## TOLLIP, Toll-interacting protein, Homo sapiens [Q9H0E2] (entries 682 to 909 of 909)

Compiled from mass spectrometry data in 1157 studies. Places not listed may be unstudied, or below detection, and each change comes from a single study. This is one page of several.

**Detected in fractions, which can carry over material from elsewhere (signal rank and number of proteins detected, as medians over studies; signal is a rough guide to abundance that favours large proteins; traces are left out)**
• HEK293T cells, extracellular vesicles [rank 600 of 3400 (2 studies, 260 to 940)]
• AGS cells, extracellular vesicles (Homo sapiens with Helicobacter pylori) [rank 430 of 1600 (1 study)]
• myoblasts, membranes [rank 610 of 3000 (1 study)]
• AGS cells, extracellular vesicles [rank 420 of 1400 (1 study)]
• cerebral cortex, synaptoneurosomes [rank 860 of 5400 (1 study)]
• cerebral cortex, sarkosyl-insoluble fraction [rank 510 of 1800 (1 study)]
• retina, RIPA buffer extract [rank 830 of 4600 (1 study)]
• IMR-90 cells, soluble fraction [rank 1100 of 7100 (1 study)]
• engineered vascular tissue, ECM-enriched extract (guanidine) [rank 1100 of 7800 (1 study)]
• iPSC-derived astrocytes, extracellular vesicles [rank 790 of 3600 (1 study)]
• frontal cortex, sarkosyl-insoluble fraction [rank 620 of 2100 (1 study)]
• colorectal cancer organoids, culture medium [rank 820 of 3700 (1 study)]
• HEK293T cells, lysosomes [rank 720 of 2700 (1 study)]
• K562 cells, lysosomal insoluble fraction [rank 830 of 3600 (1 study)]
• engineered vascular tissue, soluble extract [rank 1300 of 8100 (1 study)]
• hippocampus, lysis buffer extract [rank 970 of 4300 (1 study)]
• iPSC-derived astrocytes, extracellular vesicles (Homo sapiens with JC polyomavirus) [rank 890 of 3600 (1 study)]
• MRC-5 cells, membranes [rank 790 of 2800 (1 study)]
• IMR-90 cells, insoluble fraction [rank 1300 of 7300 (1 study)]
• foreskin fibroblasts, cytoplasm [rank 1200 of 5900 (1 study)]
• angular gyrus, sarkosyl-insoluble fraction [rank 1300 of 7500 (1 study)]
• white matter, extracellular vesicles [rank 940 of 3500 (1 study)]
• bronchial epithelial cells, mucus [rank 1100 of 4000 (1 study)]
• MDA-MB-231 cells, membranes [rank 1200 of 4300 (1 study)]
• LAPC-4 cells, extracellular vesicles [rank 1400 of 5600 (1 study)]
• angular gyrus, Sarkosyl-soluble fraction [rank 1200 of 4000 (1 study)]
• nasal epithelial cells, mucus [rank 1200 of 4000 (1 study)]
• retina, lysis buffer extract [rank 1300 of 4400 (1 study)]
• A549 cells, late endosomes (Homo sapiens with Influenza A virus) [rank 2100 of 7200 (1 study)]

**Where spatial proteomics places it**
• cytoplasm [MRC-5 cells, fibroblasts]
• cytosol [SGBS preadipocytes, THP-1 cells, iNeurons]

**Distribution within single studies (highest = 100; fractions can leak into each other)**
• SK-BR-3 cells 100, BT-549 cells 71, MCF7 cells 68, HCC1187 cells 62, down to HCC70 cells 50
• HCC1419 cells 100, BT-20 cells 87, T47D cells 76, MDA-MB-157 cells 67, down to SUM149PT cells 45
• foreskin fibroblasts 100, embryoid bodies 36, induced pluripotent stem cells 23
• HT-29 cells 100, RKO cells 60, induced pluripotent stem cells 34
• foreskin fibroblasts 100, embryoid bodies 63, embryonic stem cells 44
• foreskin fibroblasts 100, embryoid bodies 72, embryonic stem cells 43
• BT-20 cells 100, MDA-MB-415 cells 27, MCF7 cells 11, HCC1937 cells 10, down to T47D cells 3
• MM1 cells 100, SKM-1 cells 87, PL-21 cells 85, OCI-AML3 cells 65, down to UT-7 cells 25
• SK-MEL-3 cells 100, SK-MEL-1 cells 94, G-361 cells 93, SH-4 cells 65, down to A375 cells 25
• COG-LL-355h cells 100, Kasumi-10 cells 99, TALL-104 cells 94, CCRF-SB cells 94, down to 380 cells 51
• COR-L24 cells 100, TT cells 71, SU.86.86 cells 45, KYSE-270 cells 31
• foreskin fibroblasts 100, 2102Ep cells 24, embryonic stem cells 20
• HUVEC 100, iPSC-derived endothelial cells 80, induced pluripotent stem cells 32
• fractions of trophectoderm stem cells: extracellular vesicles 100, whole 27
• CAL-33 cells 100, Jurkat cells 54, HEK293T cells 48, SK-N-AS cells 44
• adipocytes 100, white adipose tissue 67, stromal vascular fraction 32
• Hep3B cells 100, SNU-387 cells 55, HuH-6 cells 46, Huh7 cells 44, down to PH5CH hepatocytes 22
• NCI-H1975 cells 100, SK-MEL-2 cells 89, BLM cells 86, Jurkat cells 83, down to NCI-H2030 cells 29
• PANC-1 cells 100, AsPC-1 cells 86, HPAC cells 81, SW1990 cells 36, down to MIA PaCa-2 cells 17
• Hep3B cells 100, SNU-387 cells 55, Huh-6 cells 46, Huh7 cells 44, down to PH5CH cells 22
• MDA-MB-231 cells 100, MCF10A cells 74, BT-549 cells 42
• fractions of MDA-MB-231 cells: small extracellular vesicles 100, blebbisomes 55, motile vesicles 33, large extracellular vesicles 28

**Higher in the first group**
• human A375 melanoma cells; vemurafenib (24 h) vs untreated: 1.7x (n=3)
• human A549 lung carcinoma cells; PRDX6 knockdown vs control siRNA: 1.5x (n=3)
• extracellular vesicles isolated from human amniotic fluid; term vs second trimester gestation: 1.6x (n=6)
• chromatin fraction of human BLaER1 cells; 24 h after induction vs uninduced, both DMSO vehicle: 2x (n=3)
• concentrated conditioned medium of human bone marrow-derived multipotent stromal cells cultured in serum-free medium; CHIR99021 plus IFN-gamma vs untreated: 1.6x (n=4)
• engineered cardiac microtissues from human embryonic stem cell-derived cardiomyocytes and fibroblasts; hESC-macrophage engraftment vs no macrophages, day 3: 1.9x (n=7)
• human cerebral organoids derived from stem cells; day 43 vs day 0 of differentiation: 1.3x (n=4)
• human cerebral organoids derived from stem cells; day 70 vs day 0 of differentiation: 1.6x (n=4)
• human cerebral organoids derived from stem cells; day 120 vs day 0 of differentiation: 1.9x (n=4)
• primary chronic lymphocytic leukemia B cells from peripheral blood of patients, cultured ex vivo; 96 h after BCR stimulation vs before stimulation: 1.7x (n=6)
• primary human coronary artery endothelial cells cultured for 7 days; 1% O2 vs 20% O2 for 7 days: 2x (n=5)
• 10-week cortical organoids differentiated from human induced pluripotent stem cells vs human induced pluripotent stem cells (UCLiOO017-A-1 line); cortical organoids (IDMA medium) vs undifferentiated iPSCs: 5.9x (n=3)
• 10-week cortical organoids differentiated from human induced pluripotent stem cells vs human induced pluripotent stem cells (UCLiOO017-A-1 line); cortical organoids (BrainPhys medium) vs undifferentiated iPSCs: 6.4x (n=3)
• cultured human cells (FamC set); Torin plus ATR inhibitor vs Torin alone: 1.5x (n=4)
• cultured human cells (FamB set); Torin plus ATR inhibitor vs Torin alone: 1.5x (n=4)
• human neural stem cells differentiated in culture for 14 days vs human neural stem cells in culture; 14 days of differentiation (PBS) vs undifferentiated: 1.6x (n=3)
• human neocortex-derived neuroepithelial stem cell cultures; 120 days of differentiation vs undifferentiated stem cells: 1.5x (n=2)
• embryoid bodies differentiated from human hi12 iPSCs vs human hi12 induced pluripotent stem cells; embryoid bodies vs iPSCs: 1.5x (n=3)
• embryoid bodies differentiated from human H9 embryonic stem cells vs human H9 embryonic stem cells; embryoid body differentiation vs undifferentiated stem cells: 1.4x (n=3)
• embryoid bodies differentiated from human HS980 embryonic stem cells vs human HS980 embryonic stem cells; embryoid body differentiation vs undifferentiated stem cells: 1.7x (n=3)
• human GSC456 glioblastoma stem cells; YRDC knockdown vs control knockdown, both in high threonine medium: 1.6x (n=4)
• human Hap1 cells; chloroquine vs untreated: 1.6x (n=2)
• human Hap1 cells; chloroquine vs untreated, both DDI2 knockout: 1.9x (n=2)
• human HCC827 lung adenocarcinoma cells; gefitinib-resistant HCC827/GR vs parental HCC827: 2x (n=3)
• human HT-1080 fibrosarcoma cells; miR-940 overexpression vs control pre-miR transfection: 2.1x (n=4)
• human HT-29 colorectal adenocarcinoma cells; 25 µM mitragynine (24 h) vs DMSO vehicle: 2.5x (n=5)
• human HT-29 colorectal adenocarcinoma cells; 50 µM mitragynine (24 h) vs DMSO vehicle: 2.7x (n=5)
• human imBMEP-A immortalized bone marrow erythroid progenitor cells; day 7 vs day 0 of differentiation: 1.7x (n=8)
• proliferative early-passage human IMR90 lung fibroblasts; Inflachromene (5 days) vs untreated: 1.6x (n=3)
• induced hepatocytes differentiated from human iPSCs in culture vs human induced pluripotent stem cells; induced hepatocytes vs iPSCs, both control: 3.6x (n=5)
• human hiPSC-derived Ngn2-induced neurons vs human hiPSCs; Ngn2-induced neurons (18 days) vs hiPSCs: 11x (n=2)
• H9 human embryonic stem cells differentiating into induced neurons by NGN2 induction; day 1 vs day 0 of neuronal differentiation: 1.5x (n=2)
• H9 human embryonic stem cells differentiating into induced neurons by NGN2 induction; day 2 vs day 0 of neuronal differentiation: 1.9x (n=2)
• H9 human embryonic stem cells differentiating into induced neurons by NGN2 induction; day 4 vs day 0 of neuronal differentiation: 2.4x (n=2)
• H9 human embryonic stem cells differentiating into induced neurons by NGN2 induction; day 6 vs day 0 of neuronal differentiation: 2.4x (n=2); this study has 3 more such comparisons
• human iPSC-derived NGN2-induced glial-free excitatory neurons (igNeurons) differentiated from iPSCs; 9 days of differentiation vs undifferentiated iPSCs: 4.8x (n=3)
• human iPSC-derived NGN2-induced glial-free excitatory neurons (igNeurons) differentiated from iPSCs; day 40 neurons vs undifferentiated iPSCs: 6.1x (n=3)
• human iPSC-derived cells carrying doxycycline-inducible NGN2, cultured feeder-free; day 7 of neuronal induction vs undifferentiated iPSCs: 4.2x (n=3)
• human iPSC-derived cells carrying doxycycline-inducible NGN2, cultured feeder-free; day 14 of neuronal induction vs undifferentiated iPSCs: 4x (n=3)
• decellularized extracellular matrix deposited by iPSC-derived cardiac fibroblasts; pro-fibrotic conditions (no bFGF, higher seeding density) vs control (bFGF): 2.2x (n=3)
• human iPSC-derived cardiomyocytes; day 60 vs day 5 of maturation, wild type: 3.6x (n=3)
• human iPSC-derived endothelial cells vs human induced pluripotent stem cells; iPSC-derived endothelial cells (day 21) vs undifferentiated iPSCs: 2.5x (n=3)
• human induced pluripotent stem cells differentiated into keratinocytes in culture; day 17 of differentiation vs day 0: 3.1x (n=5)
• human KOLF2.1J iPSCs differentiated into neurons in culture; day 7 of neuronal differentiation vs undifferentiated iPSCs: 1.9x (n=5)
• human KOLF2.1J iPSCs differentiated into neurons in culture; day 10 of neuronal differentiation vs undifferentiated iPSCs: 2.1x (n=5)
• human KOLF2.1J iPSCs differentiated into neurons in culture; day 14 of neuronal differentiation vs undifferentiated iPSCs: 2.6x (n=5)
• human KOLF2.1J iPSCs differentiated into neurons in culture; day 21 of neuronal differentiation vs undifferentiated iPSCs: 2.4x (n=5)
• human KOLF2.1J iPSCs differentiated into neurons in culture; day 28 of neuronal differentiation vs undifferentiated iPSCs: 3.3x (n=5)
• human NGN3-inducible iPSC-derived neurons (NGN3m line) differentiated in culture; day 3 vs day 0 of doxycycline-induced NGN3 differentiation: 1.7x (n=3)
• human NGN3-inducible iPSC-derived neurons (NGN3m line) differentiated in culture; day 5 vs day 0 of doxycycline-induced NGN3 differentiation: 2.9x (n=3)
• human Ff-I01 iPSCs differentiated into hepatocyte-like cells in 2D culture; day 9 of differentiation vs day 0 iPSCs: 1.9x (n=3)
• human Ff-I01 iPSCs differentiated into hepatocyte-like cells in 2D culture; day 11 of differentiation vs day 0 iPSCs: 2.3x (n=3)
• human Ff-I01 iPSCs differentiated into hepatocyte-like cells in 2D culture; day 13 of differentiation vs day 0 iPSCs: 3.6x (n=3)
• human Ff-I01 iPSCs differentiated into hepatocyte-like cells in 2D culture; day 17 of differentiation vs day 0 iPSCs: 3.9x (n=2)
• human Ff-I01 iPSCs differentiated into hepatocyte-like cells in 2D culture; day 21 of differentiation vs day 0 iPSCs: 4.1x (n=3)
• human K562 cells with SNORD127 gene inactivated; PMA vs untreated, in SNORD127-inactivated cells: 1.6x (n=3)
• human K562 cells; 10-fold excess cysteine vs complete medium (24 h): 1.7x (n=4)
• adjacent non-tumour kidney tissue from patients with chromophobe renal cell carcinoma; chromophobe renal cell carcinoma tumour vs adjacent healthy kidney tissue: 1.9x (n=10)
• immortalized human KM155C25 skeletal muscle satellite cells; differentiation day 2 (48 h) vs proliferating myoblasts (day -1): 1.4x (n=3)
• immortalized human KM155C25 skeletal muscle satellite cells; differentiation day 3 (72 h) vs proliferating myoblasts (day -1): 1.6x (n=3)
• immortalized human KM155C25 skeletal muscle satellite cells; differentiation day 4 (96 h) vs proliferating myoblasts (day -1): 1.8x (n=3)
• RIPA-insoluble protein fraction of human liver tissue; severe alcohol-related hepatitis vs alcohol-related cirrhosis: 2.8x (n=11)
• human LM3 hepatocellular carcinoma cells; MALAT1 knockdown vs negative control: quantified only in MALAT1 knockdown (n=3)
• human LNCaP prostate cancer cells grown as 3D organoids in matrix; apalutamide-resistant vs parental: 1.6x (n=4)
• human LUHMES cells differentiated towards neurons in culture; day 15 of differentiation vs day 0, wild type: 3x (n=3)
• human MCF10A cells; TGF-β1 (10 days) vs untreated: 1.4x (n=2)
• human MCF7 breast cancer cells; STARD7 shRNA knockdown vs control shRNA: 1.7x (n=3)
• human MDA-MB-231 breast cancer cells; palbociclib (7 days) vs DMSO, in serum-containing medium: 2x (n=2)
• human MDA-MB-231 breast cancer cells; palbociclib (7 days) vs DMSO, serum-free medium for the last 24 h: 1.8x (n=3)
• human iPSC-derived patterned motor neurons; differentiation time point 10 vs time point 1: 3.7x (n=2)
• primary human myotubes differentiated in culture from skeletal muscle myoblasts in serum-free medium; day 10 vs day 1 of differentiation, without IGF1: 1.5x (n=4)
• primary human myotubes differentiated in culture from skeletal muscle myoblasts in serum-free medium; day 10 vs day 1 of differentiation, with IGF1: 2x (n=4)
• human PANC-1 pancreatic cancer cells; RMC-7977 (168 h) vs DMSO: 1.9x (n=3)
• pancreatic cells differentiated in vitro from human embryonic stem cell line HUES8; day 59 duct-like organoids vs day 13 pancreatic progenitors: 1.6x (n=3)
• human ReNcell neural stem cells differentiated into neurons; day 18 vs day 0 of neuronal induction, 2D culture: 1.7x (n=2)
• human ReNcell neural stem cells differentiated into neurons; day 18 vs day 0 of neuronal induction, 3D culture: 1.7x (n=2)
• human SH-SY5Y neuroblastoma cells; differentiation for 10 days vs undifferentiated, wild type: 2.2x (n=3)
• skin tape strips from adults with moderate-to-severe atopic dermatitis, abrocitinib arm; abrocitinib 4 weeks vs before treatment, lesional skin: 2.2x (n=11)
• human SUM159 breast cancer cells; MZ1-resistant vs parental: 1.5x (n=4)
• human SW620 colorectal adenocarcinoma cells vs human SW480 colorectal adenocarcinoma cells; SW620 vs SW480 cells: 1.4x (n=3)
• PMA-differentiated human THP-1 macrophages vs human THP-1 cells; PMA-differentiated M0 macrophages vs undifferentiated THP-1 monocytes: 4.2x (n=3)
• human naive pluripotent stem cells differentiated in 2D culture toward trophectoderm; 2% DMSO vs N2B27 medium without DMSO: 1.7x
• tissue-engineered human veins; reconditioning with whole blood vs decellularized: 1.4x (n=15)
• human WaGa Merkel cell carcinoma cells; TA shRNA knockdown vs no knockdown, both with doxycycline for 9 days: 1.7x (n=3)
• human WaGa Merkel cell carcinoma cells; TA shRNA knockdown vs wild type (10 days): 1.8x (n=3)

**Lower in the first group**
• human 22Rv1 prostate cancer cells vs human RWPE-1 benign prostate epithelial cells; 22Rv1 prostate cancer cells vs benign RWPE-1 cells, both in MEM: 2.3x (n=3)
• migrasomes purified from human 786-O renal carcinoma cells; ITM2B knockdown vs control: 1.8x (n=3)
• primary B cells isolated from human peripheral blood and cultured; EBV infection (4 days) vs uninfected: 1.5x (n=3)
• primary B cells isolated from human peripheral blood and cultured; EBV infection (7 days) vs uninfected: 1.8x (n=3)
• primary B cells isolated from human peripheral blood and cultured; EBV infection (14 days) vs uninfected: 1.6x (n=3)
• human BT-549 breast cancer cells vs human MCF-10A breast epithelial cells; BT-549 triple-negative breast cancer cells vs non-tumorigenic MCF-10A cells: 1.6x (n=9)
• human C3A hepatocellular carcinoma cells; 3D culture vs 2D culture: 1.7x (n=3)
• esophageal biopsies from people; active eosinophilic esophagitis vs controls without active disease: 2.2x (n=15)
• esophageal biopsies from humans; Barrett's esophagus vs normal esophagus: 2.6x (n=5)
• laser-microdissected epithelial cells from human fallopian tube lesions and high-grade serous carcinoma; invasive carcinoma vs FOXJ1-negative epithelium: 1.7x (n=6)
• human HCT116 colorectal cancer cells; BRG1 knockout after 8 months vs early time point: 1.5x (n=2)
• human HEK293 cells grown on glucose medium; Orf9b expression vs mock, in TOM70 knockdown cells: quantified only in TOM70 KD mock (n=4)
• extracellular vesicles from human HEK-293T cells; TSPAN2 overexpression vs CD63 overexpression: 1.5x (n=3)
• human HEK293T cells; NDUFS6 knockout vs wild type: 1.5x (n=3)
• human induced pluripotent stem cells 201B7 vs human dermal fibroblasts HDF1388 in culture; iPSC 201B7 vs parental dermal fibroblasts: 3.9x (n=3)
• infrarenal abdominal aorta tissue from human adults; aneurysm tissue without thrombus vs control aorta: 1.9x (n=5)
• small extracellular vesicles from the supernatant of human iPSC-derived astrocytes; JC polyomavirus infection (day 14) vs mock infection: 1.6x (n=4)
• small extracellular vesicles from the supernatant of human iPSC-derived astrocytes; JC polyomavirus infection (day 21) vs mock infection: 1.9x (n=4)
• small extracellular vesicles from the supernatant of human iPSC-derived astrocytes; JC polyomavirus infection (day 28) vs mock infection: 1.9x (n=4)
• small extracellular vesicles from the supernatant of human iPSC-derived astrocytes; TNFα and IL-1β stimulation (14 days) vs unstimulated: 1.6x (n=5)
• human K029A melanoma cells; chronic BRAF-inhibitor resistant vs parental, both DMSO-treated: 3.8x (n=3)
• human MCF-7 breast cancer cells FACS-sorted from 3D spheroids; co-culture with neural progenitor cells vs spheroids alone: 1.4x (n=4)
• human MCF7 breast cancer cells; tamoxifen-resistant (TAMR) vs parental, both serum-starved and unstimulated: 1.6x (n=3)
• human MDA-MB-231 breast cancer cells; Melbourne Medium vs conventional DMEM, both in 2D culture: 1.5x (n=4)
• in vitro polarized macrophages derived from blood monocytes of healthy donors; M1 polarization (LPS + IFN-gamma) vs M2 polarization (IL-4 + IL-13): 1.9x (n=3)
• prostate tissue from men after radical prostatectomy; prostate cancer (all five grades pooled) vs benign prostatic hyperplasia: 2.8x (n=5)
• human induced pluripotent stem cell-derived retinal pigment epithelium monolayers; 48 h after enzymatic dissociation vs undissociated monolayer: 1.4x (n=3)
• PMA-differentiated human THP-1 macrophages; MVA infection (12 h) vs mock-infected (12 h): 1.3x (n=2)
• PMA-differentiated human THP-1 macrophages; MVA infection with cytosine arabinoside (12 h) vs mock-infected (12 h): 1.4x (n=2)
• human U-2 OS osteosarcoma cells; 32 °C vs 37 °C in non-silencing control cells: 1.6x (n=4)
• human U-2 OS osteosarcoma cells; 32 °C vs 37 °C in CPSF6 knockdown cells: 1.6x (n=4)

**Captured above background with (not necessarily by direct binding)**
• anti-HA pull-downs from human A549 cells expressing HA-tagged viral proteins; HA-SARS-CoV-2 ORF3 pull-down vs control pull-down: 4.1x (n=4)
• anti-HA pull-downs from human A549 cells expressing HA-tagged viral proteins; HA-SARS-CoV ORF9b pull-down vs control pull-down: 5.9x (n=4)
• anti-HA pull-downs from human A549 cells expressing HA-tagged viral proteins; HA-SARS-CoV-2 NSP9 pull-down vs control pull-down: 5.3x (n=4)
• Strep-Tactin pull-downs from human HEK293T cell lysate; ubiquitin pull-down vs empty beads: 15x (n=3)
• human 293T cells expressing APEX2 alone or APEX2-tagged ER exit site components; APEX2-SEC12 vs APEX2 alone, in parental cells: quantified only in PAR SEC12 (n=4)
• human 293T cells expressing APEX2 alone or APEX2-tagged ER exit site components; APEX2-SEC23B vs APEX2 alone, in parental cells: quantified only in PAR SEC23B (n=4)
• lysosome immunoprecipitations from human 293T cells expressing tagged TMEM192; TMEM192-3xHA vs TMEM192-2xFLAG IP, in parental cells: quantified only in PAR HA LysoIP (n=4)
• lysosome immunoprecipitations from human 293T cells expressing tagged TMEM192; TMEM192-3xHA vs TMEM192-2xFLAG IP, in TECPR2 mutant cells: 25x (n=4)
• streptavidin pull-downs of APEX2-biotinylated proteins from human HEK293T cells; lysosomal APEX2 (LAMP1) vs cytosolic APEX2 (NES): 4.3x (n=3)
• streptavidin pull-downs of APEX2-biotinylated proteins from human HEK293T cells; late endosome/lysosome APEX2 (LAMTOR1) vs cytosolic APEX2 (NES): 3x (n=3)
• Af1521 macrodomain pull-downs from human HEK293T cells expressing YFP-PARP14 vs empty control-bead pull-downs from human HEK293T cells expressing YFP-PARP14; Af1521 beads vs empty beads, with wild-type PARP14 expressed: quantified only in WT Af1521 (n=5, technical repeats)
• streptavidin pull-downs of APEX2-labelled proteins from human HEK293T cells expressing APEX2 fusion constructs; wild-type ZFP36L1-APEX2 pull-down vs GFP-APEX2 control: 2.4x (n=3)
• APEX proximity-labelling pull-downs from human HEK293T cells; APEX-p62 pull-down vs APEX alone: 2.3x (n=5)
• Strep-Tactin pull-downs from human HEK293T cells; AKAP2 pull-down vs empty vector pull-down: quantified only in AKAP2 bait (n=3)
• anti-FLAG pull-downs from human HEK293T cells expressing dCas9 and a CXCR4-targeting gRNA; MCP-BEL1-VP16x2 pull-down vs unfused MCP pull-down: quantified only in BEL1-VP16x2 (n=4)
• anti-FLAG pull-downs from human HEK293T cells expressing dCas9 and a CXCR4-targeting gRNA; MCP-VP16x2-BEL1 pull-down vs unfused MCP pull-down: quantified only in VP16x2-BEL1 (n=4)
• anti-FLAG pull-downs from human HEK293T cells expressing dCas9 and a CXCR4-targeting gRNA; MCP-VIRF2-ICP4-11-MLLx3 pull-down vs unfused MCP pull-down: quantified only in VIRF2-ICP4-MLLx3 (n=4)
• anti-HA pull-downs from human HepG2-NTCP cells transfected with empty vector or HA-tagged hepatitis B virus core protein; HBc-HA pull-down vs empty vector control pull-down: 2.3x (n=3)
• affinity enrichments from human SH-SY5Y cell extracts; ubiquitin bait vs empty beads: quantified only in Ub (n=3)

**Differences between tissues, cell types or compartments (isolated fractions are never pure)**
• Homo sapiens; embryonal carcinoma cells vs foreskin fibroblasts: 3.9x lower (n=3)
• Homo sapiens A549 cells; late vs early endosomes, infected without amphotericin B: 1.5x higher (n=3)
• Homo sapiens; primary adipocytes vs stromal vascular fraction: 3.1x higher (n=7)
• guanidine-HCl extracts of thoracic aortic aneurysm tissue from patients; anion exchange early peak vs protein extract: 4.4x higher (n=3)
• guanidine-HCl extracts of thoracic aortic aneurysm tissue from patients; anion exchange late peak vs early peak: 3.1x lower (n=3)
• archival FFPE triple-negative breast cancer tissue, laser-microdissected cellular neighborhoods; immune-enriched vs tumor-enriched cellular neighborhood: 1.8x higher (n=4)
• Homo sapiens cardiac progenitor cells extracellular vesicles; P1 subpopulation vs unfractionated bulk sEVs: 1.6x higher (n=4)
• Homo sapiens cardiac progenitor cells extracellular vesicles; P2 subpopulation vs unfractionated bulk sEVs: 4.5x higher (n=4)
• small extracellular vesicles from human cardiac progenitor cell cultures, SEC-separated; P1 vs P2 subpopulation: 2.7x lower (n=4)
• Homo sapiens CD4+ T cells; nucleus vs cytosol, resting cells: 4.4x lower (n=3)
• Homo sapiens CD4+ T cells; membrane/organelle fraction vs cytosol, resting cells: 2.8x lower (n=3)
• cortical brain tissue of healthy adult humans; isolated cerebral vessels vs bulk cortical tissue: 3.8x lower (n=4)
• conditioned medium of human DiFi colorectal cancer cells; exomeres vs extracellular vesicle pellet, 2D culture: quantified only in EV pellet 2D (n=3)
• conditioned medium of human DiFi colorectal cancer cells; supermeres vs extracellular vesicle pellet, 2D culture: quantified only in EV pellet 2D (n=3)
• conditioned medium of human DiFi colorectal cancer cells grown in a 3D hollow-fiber bioreactor; non-vesicular fraction vs small EVs: quantified only in Small EVs (n=4)
• Homo sapiens; embryonic stem cells vs foreskin fibroblasts: 4.9x lower (n=3)
• laser-capture microdissected formalin-fixed lung tissue from humans; fibroblastic foci vs IPF alveoli: 2.7x lower (n=12)
• Homo sapiens; fibroblasts vs iPSCs: 4x higher (n=3)
• Homo sapiens; foreskin fibroblasts vs H9 embryonic stem cells: 2.3x higher (n=3)
• Homo sapiens; foreskin fibroblasts vs HS980 embryonic stem cells: 2.3x higher (n=3)
• Homo sapiens foreskin fibroblasts; nuclear vs cytoplasmic fraction, mock-infected: 2x lower (n=3)
• Homo sapiens HEK293F cells; nuclear fraction vs cytoplasmic fraction: 2.6x lower (n=4)
• Homo sapiens; HepG2 cells vs PH5CH hepatocytes: 1.6x higher (n=3)
• Homo sapiens; HLE cells vs PH5CH hepatocytes: 1.7x higher (n=3)
• Homo sapiens; HT-29 cells vs iPSCs: 3x higher (n=3)
• Homo sapiens; Huh-7 Lunet hepatoma cells vs HEK293 cells: 2.6x higher (n=4)
• Homo sapiens; HUVECs vs iPSCs: 2.9x higher (n=3)
• extracellular vesicles from conditioned medium of human Jurkat cells; 100,000 g pellet vs 10,000 g pellet: 1.8x higher (n=3)
• extracellular vesicles from human MDA-MB-231 breast cancer cells; MoVes vs small EVs: 2.9x lower (n=3)
• Homo sapiens; islets vs exocrine tissue, non-pregnant: 2x higher (n=6)
• Homo sapiens; RKO cells vs iPSCs: 1.8x higher (n=3)
• Homo sapiens; SCC-25 cells vs HSC-6 cells: 2.2x higher (n=3)
• human SW480 colorectal cancer cells; small extracellular vesicles vs cell lysate: quantified only in SW480 sEV (n=3)
• Homo sapiens trophectoderm stem cells; extracellular vesicles vs whole cell lysate: 4x higher (n=6)
• Homo sapiens; whole adipose tissue vs stromal vascular fraction: 2.2x higher (n=7)

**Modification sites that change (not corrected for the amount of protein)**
• K146 ubiquitination (GlyGly on lysine) (Q9H0E2): human TMD8 B-cell lymphoma cells; CSK inhibitor (5 min) vs DMSO: 8.4x higher (n=2)
• K150 ubiquitylation (GlyGly on lysine) (Q9H0E2): left atrial appendage tissue of patients undergoing cardiac valve surgery; atrial fibrillation vs sinus rhythm: 1.6x higher (n=3)
• K63 ubiquitylation (GlyGly on lysine) (Q9H0E2): left atrial appendage tissue of patients undergoing cardiac valve surgery; atrial fibrillation vs sinus rhythm: 1.5x higher (n=3)
• K66 ubiquitylation (GlyGly on lysine) (Q9H0E2): left atrial appendage tissue of patients undergoing cardiac valve surgery; atrial fibrillation vs sinus rhythm: 1.6x higher (n=3)
• Y45 phosphorylation (Q9H0E2): human SW620 colorectal carcinoma cells; regorafenib, selumetinib, vemurafenib and GDC-0994 combination vs vehicle: 1.6x higher (n=2)